Pafah1b2 (Platelet-activating factor acetylhydrolase IB subunit alpha2) in Mus musculus (entries 1 to 201 of 403)

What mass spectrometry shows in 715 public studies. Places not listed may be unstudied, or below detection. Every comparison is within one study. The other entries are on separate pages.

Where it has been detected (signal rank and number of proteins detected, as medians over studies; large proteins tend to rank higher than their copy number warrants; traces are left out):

- hippocampal neurons; rank 88 of 7300 (2 studies, 34 to 140)
- embryonic cerebral cortex; rank 140 of 6200 (2 studies, 84 to 190)
- calvarial osteoblasts; rank 210 of 4800 (1 study)
- hypothalamus; rank 250 of 3900 (9 studies, middle half 170 to 480)
- renal proximal tubule cells; rank 190 of 2000 (1 study)
- peripheral nerve; rank 230 of 2900 (1 study)
- mast cells; rank 350 of 6600 (1 study)
- pancreatic epithelial cells; rank 340 of 5400 (1 study)
- neuroblastoma tumor; rank 440 of 8200 (2 studies, 260 to 620)
- cultured hippocampal neurons; rank 340 of 4400 (1 study)
- corpus callosum; rank 380 of 5100 (2 studies, 330 to 430)
- pericytes; rank 380 of 5000 (1 study)
- testis; rank 440 of 5200 (9 studies, middle half 250 to 1200)
- brain; rank 420 of 4700 (42 studies, middle half 280 to 680)
- femur; rank 490 of 6200 (1 study)
- pelvis; rank 500 of 6100 (1 study)
- C2C12 myoblasts; rank 270 of 1700 (1 study)
- subcutaneous white adipose tissue; rank 520 of 6100 (3 studies, 460 to 670)
- mini-oocytes; rank 520 of 6000 (1 study)
- forearm bone; rank 540 of 6400 (1 study)
- gonadal adipose tissue; rank 560 of 6400 (1 study)
- dentate gyrus granule cell layer; rank 430 of 3700 (1 study)
- pancreatic islets; rank 520 of 5500 (7 studies, 350 to 1600)
- oocytes and preimplantation embryos; rank 360 of 2600 (1 study)
- cortex; rank 370 of 2500 (5 studies, 140 to 960)
- Hepa 1-6 cells; rank 580 of 6100 (2 studies, 430 to 740)
- 3T3-L1 adipocytes; rank 410 of 3000 (1 study)
- kidney glomerulus; rank 740 of 8800 (1 study)
- cerebellum; rank 480 of 3600 (11 studies, middle half 440 to 560)
- cardiac outflow tract; rank 620 of 6200 (1 study)
- brain interstitial fluid; rank 180 of 510 (1 study)
- primary neurons; rank 780 of 9200 (1 study)
- spinal cord; rank 470 of 3300 (5 studies, 240 to 1300)
- hippocampus; rank 530 of 4000 (46 studies, middle half 360 to 720)
- ovary; rank 700 of 6900 (2 studies, 350 to 1000)
- IMG microglial cells; rank 740 of 7700 (2 studies, 410 to 1100)
- sciatic nerve; rank 630 of 5500 (6 studies, 340 to 2000)
- round spermatids; rank 670 of 6100 (2 studies, 210 to 1100)
- muscle stem cells; rank 660 of 5900 (2 studies, 500 to 820)
- neural progenitor cells; rank 590 of 4600 (2 studies, 550 to 640)
- small cell lung cancer cells; rank 660 of 5700 (1 study)
- hippocampal CA pyramidal cell layer; rank 540 of 3800 (1 study)
- epididymal white adipose tissue; rank 620 of 4800 (5 studies, 540 to 2100)
- Hoxb8-derived macrophages; rank 650 of 5100 (2 studies, 230 to 1100)
- striatum; rank 610 of 4600 (10 studies, middle half 500 to 830)
- C2C12 myotubes; rank 550 of 3700 (4 studies, 210 to 1000)
- frontal cortex; rank 590 of 4200 (3 studies, 530 to 640)
- cerebral cortex; rank 620 of 4500 (15 studies, middle half 450 to 1400)
- olfactory bulb; rank 560 of 3600 (3 studies, 250 to 850)
- cortical cultures; rank 480 of 2700 (2 studies, 270 to 700)
- pancreatic cancer cells; rank 790 of 7100 (1 study)
- cortico-hippocampal neurons; rank 590 of 3800 (1 study)
- cortical cultures (Mus musculus with Human alphaherpesvirus 1); rank 610 of 4100 (1 study)
- iKras PDAC cells; rank 710 of 5100 (1 study)
- bEnd.3 cells; rank 740 of 5300 (2 studies, 260 to 1200)
- BMA3.1A7 cells; rank 750 of 5500 (1 study)
- cultured microglia; rank 850 of 7000 (1 study)
- dentate gyrus; rank 710 of 4700 (1 study)
- C2C12 cells; rank 810 of 6100 (2 studies, 370 to 1200)
- calvaria; rank 700 of 4600 (1 study)
- brainstem; rank 740 of 5000 (2 studies, 370 to 1100)
- gonadal white adipocytes; rank 950 of 7600 (1 study)
- cochlea; rank 390 of 1300 (1 study)
- large intestine; rank 930 of 7300 (1 study)
- medial forebrain bundle; rank 420 of 1500 (1 study)
- neocortex; rank 790 of 5100 (1 study)
- forepaw; rank 660 of 3500 (1 study)
- nucleus accumbens; rank 460 of 1700 (4 studies, 170 to 1200)
- spleen; rank 910 of 6600 (11 studies, middle half 750 to 1600)
- Hoxb8-derived neutrophils; rank 710 of 3900 (1 study)
- Hoxb8 progenitor cells; rank 780 of 4800 (1 study)
- ventral mesencephalon; rank 450 of 1500 (1 study)
- primary hepatocytes; rank 820 of 4900 (2 studies, 380 to 1300)
- BV-2 cells; rank 910 of 6000 (5 studies, 350 to 1500)
- cortical neurons; rank 820 of 4900 (9 studies, middle half 520 to 900)
- retina; rank 670 of 3100 (15 studies, middle half 380 to 860)
- peritoneal macrophages; rank 1000 of 6800 (1 study)
- lung; rank 920 of 5700 (18 studies, middle half 660 to 1700)
- hepatoma cells; rank 1100 of 8600 (1 study)
- spermatocytes; rank 1000 of 7000 (1 study)
- dorsal root ganglion; rank 1100 of 7900 (3 studies, 630 to 2700)
- Renca cells; rank 380 of 920 (1 study)
- granulosa cells; rank 700 of 3200 (1 study)
- suprachiasmatic nucleus; rank 480 of 1500 (1 study)
- hematopoietic stem cells; rank 890 of 5100 (2 studies, 530 to 1200)
- retinal progenitor cells; rank 860 of 4700 (1 study)
- bone marrow; rank 1000 of 6200 (3 studies, 500 to 1200)
- mammary tumor cells; rank 670 of 2800 (2 studies, 500 to 840)
- circle of Willis; rank 820 of 4000 (1 study)
- Purkinje cells; rank 670 of 2600 (1 study)
- neural stem cells; rank 780 of 3600 (4 studies, 220 to 940)
- hippocampal slice culture; rank 560 of 1800 (1 study)
- J774A.1 cells; rank 1000 of 5900 (1 study)
- brain endothelial cells; rank 810 of 3700 (6 studies, 180 to 1100)
- caudate putamen; rank 510 of 1500 (1 study)
- embryonic fibroblasts; rank 950 of 5000 (23 studies, middle half 790 to 1500)
- somites; rank 1200 of 7500 (1 study)
- LM3 cells; rank 1000 of 5800 (1 study)
- RAW264.7 cells; rank 860 of 3800 (6 studies, 600 to 1900)
- small intestine; rank 1100 of 6000 (2 studies, 420 to 1700)
- soleus muscle; rank 940 of 4500 (6 studies, 430 to 3200)
- cardiac endothelial cells; rank 660 of 2100 (1 study)
- cancer-associated fibroblasts; rank 1100 of 5500 (1 study)
- thalamus; rank 1000 of 5200 (2 studies, 490 to 1600)
- AML12 cells; rank 930 of 4100 (3 studies, 790 to 1000)
- aortic root; rank 720 of 2400 (1 study)
- late 2-cell embryo; rank 1100 of 5200 (2 studies, 820 to 1300)
- Ba/F3 cells; rank 1000 of 4900 (3 studies, 700 to 1500)
- stomach; rank 1300 of 7700 (3 studies, 480 to 1300)
- CLU177 cells; rank 960 of 4100 (1 study)
- anterior presomitic mesoderm; rank 1300 of 7500 (1 study)
- medial prefrontal cortex; rank 740 of 2400 (1 study)
- cornea; rank 440 of 880 (1 study)
- right atrium; rank 1100 of 5500 (1 study)
- glomerulus; rank 1100 of 5100 (4 studies, 540 to 2900)
- blood progenitor cells; rank 1400 of 8300 (1 study)
- thymus; rank 1400 of 7800 (3 studies, 950 to 1700)
- CD4+ T cells; rank 1300 of 6600 (8 studies, middle half 890 to 2500)
- lens; rank 870 of 3100 (2 studies, 470 to 1300)
- immortalized bone marrow-derived macrophages; rank 1000 of 4400 (5 studies, 920 to 1800)
- seminal vesicle; rank 370 of 560 (1 study)
- late 1-cell embryo; rank 1100 of 5200 (2 studies, 940 to 1400)
- pancreas; rank 1300 of 7000 (3 studies, 1200 to 1600)
- rod photoreceptors; rank 530 of 1100 (1 study)
- NIH-3T3 cells; rank 1100 of 4600 (8 studies, middle half 730 to 1500)
- blood myeloid cells; rank 1300 of 6000 (1 study)
- morula; rank 1100 of 4300 (2 studies, 930 to 1200)
- podocytes; rank 1200 of 5500 (2 studies, 1200 to 1300)
- intestine; rank 1400 of 7600 (3 studies, 220 to 2500)
- quadriceps muscle; rank 1100 of 4200 (2 studies, 720 to 1400)
- fetal liver HSPCs; rank 1000 of 3800 (1 study)
- oocytes; rank 1000 of 3600 (4 studies, 180 to 1300)
- cornea (Mus musculus with Homo sapiens); rank 480 of 830 (1 study)
- embryo head; rank 1400 of 7400 (1 study)
- AML cells; rank 1300 of 5600 (1 study)
- activated T cells; rank 810 of 2300 (1 study)
- Neuro-2a cells; rank 1200 of 5200 (4 studies, 350 to 2800)
- cecum; rank 1100 of 4200 (1 study)
- astrocytes; rank 1400 of 6800 (2 studies, 250 to 2600)
- proximal colon; rank 1300 of 5900 (1 study)
- head; rank 1300 of 5800 (1 study)
- spleen T cells; rank 1000 of 3300 (1 study)
- distal colon; rank 1400 of 6000 (1 study)
- blood plasma; rank 670 of 1400 (3 studies, 670 to 900)
- bronchoalveolar lavage fluid; rank 770 of 1900 (2 studies, 540 to 1000)
- natural killer cells; rank 1200 of 4600 (2 studies, 770 to 1600)
- brown adipose tissue; rank 1200 of 4500 (8 studies, middle half 1000 to 1600)
- MII oocytes; rank 1300 of 5200 (3 studies, 980 to 1300)
- heart; rank 1100 of 3900 (25 studies, middle half 930 to 1600)
- bone marrow-derived macrophages; rank 1100 of 3500 (11 studies, middle half 970 to 1500)
- CD8+ T cells; rank 1500 of 6600 (13 studies, middle half 1100 to 2000)
- primary myoblasts; rank 1300 of 5000 (2 studies, 120 to 2400)
- reprogrammed hepatocytes; rank 1100 of 3800 (1 study)
- 4-cell embryo; rank 1100 of 3600 (2 studies, 840 to 1300)
- pluripotent stem cells; rank 1500 of 7000 (1 study)
- cone photoreceptors; rank 610 of 1100 (1 study)
- mIMCD-3 cells; rank 1300 of 5100 (2 studies, 1100 to 1500)
- cortical neurons (Mus musculus with West Nile virus); rank 1300 of 4800 (1 study)
- kidney; rank 1300 of 5200 (20 studies, middle half 970 to 1600)
- macrophages; rank 1400 of 5500 (2 studies, 910 to 1800)
- MIN6 cells; rank 1400 of 5600 (2 studies, 1300 to 1500)
- skeletal muscle; rank 1100 of 3500 (10 studies, middle half 950 to 1500)
- γδT17 cells; rank 1500 of 6100 (1 study)
- jejunum; rank 1400 of 5400 (3 studies, 380 to 1800)
- liver endothelial cells; rank 1200 of 4100 (1 study)
- 8-cell embryo; rank 1200 of 3900 (2 studies, 880 to 1500)
- tibialis anterior muscle; rank 940 of 2500 (2 studies, 780 to 1100)
- skin; rank 980 of 2600 (4 studies, 380 to 1600)
- back skin; rank 1100 of 3600 (1 study)
- marginal zone B cells; rank 1300 of 4900 (1 study)
- splenic marginal zone B cells; rank 1300 of 4900 (1 study)
- alveolar macrophages; rank 1200 of 4000 (1 study)
- motor cortex; rank 890 of 2100 (1 study)
- visceral adipose tissue; rank 1600 of 6300 (2 studies, 1200 to 2000)
- colon; rank 1300 of 3900 (9 studies, middle half 950 to 1400)
- mixed forebrain culture; rank 1200 of 3300 (1 study)
- splenic red pulp macrophages; rank 1600 of 6400 (1 study)
- subcutaneous adipose tissue; rank 1600 of 6200 (2 studies, 1200 to 2000)
- cytotoxic T cells; rank 1600 of 6600 (5 studies, 1300 to 1800)
- cortical thymic epithelial cells; rank 1100 of 2900 (1 study)
- Pfa1 cells; rank 1300 of 4100 (1 study)
- hematopoietic progenitor cells; rank 1700 of 6600 (1 study)
- right ventricle; rank 1500 of 5000 (2 studies)
- liver; rank 1500 of 5200 (62 studies, middle half 1000 to 2000)
- kidney medullary cells; rank 1400 of 4200 (1 study)
- liver-recruited macrophages; rank 1400 of 4600 (1 study)
- osteoclasts; rank 1300 of 3400 (1 study)
- activated B cells; rank 1900 of 7800 (2 studies)
- bone marrow-derived macrophages (Mus musculus with Mycobacterium avium); rank 1000 of 2100 (1 study)
- Paneth cells (Mus musculus with Salmonella enterica); rank 1500 of 4600 (1 study)
- neural retina; rank 1700 of 6200 (2 studies, 330 to 3100)
- left ventricle; rank 1500 of 4900 (4 studies, 1400 to 2400)
- bone marrow neutrophils; rank 1400 of 4000 (3 studies, 680 to 2200)
- intestinal organoids; rank 1500 of 4600 (3 studies, 640 to 1700)
- gastrocnemius muscle; rank 1400 of 4100 (3 studies, 750 to 1500)
- skin fibroblasts; rank 1600 of 5400 (1 study)
- rectus femoris muscle; rank 1200 of 2700 (1 study)
- blastocyst; rank 1500 of 4400 (3 studies, 1400 to 2500)
- GT1-7 cells; rank 1400 of 3700 (1 study)
- Paneth cells; rank 1600 of 4600 (1 study)
- T cells; rank 1800 of 6100 (3 studies, 1100 to 1900)